== Danio rerio prkcea (Protein kinase C) ==

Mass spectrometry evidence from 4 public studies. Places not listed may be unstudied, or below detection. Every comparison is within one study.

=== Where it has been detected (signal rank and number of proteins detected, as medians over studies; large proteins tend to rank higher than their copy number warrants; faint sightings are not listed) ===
embryo; rank 3200 of 7700 (1 study)
larva; rank 3000 of 6000 (1 study)
larval trunk; rank 4000 of 6800 (1 study)

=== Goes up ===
day 28 (late stationary phase) vs day 4 (early exponential phase) [zebrafish PAC2 embryonic cell line cultured cells]: 1.7× (n=3)